== TG 18:1_42:7 ==

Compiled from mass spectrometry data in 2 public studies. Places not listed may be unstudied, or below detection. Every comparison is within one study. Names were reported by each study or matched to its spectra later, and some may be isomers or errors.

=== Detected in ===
liver (Mus musculus): 1 study
liver tumor (Mus musculus): 1 study

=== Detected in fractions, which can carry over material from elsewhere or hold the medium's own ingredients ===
SH-SY5Y cells, endolysosomes (Homo sapiens): 1 study

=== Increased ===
high fat diet vs control diet, both PBS injected [liver of adult male C57BL/6N mice]: 6.4-fold (n=4)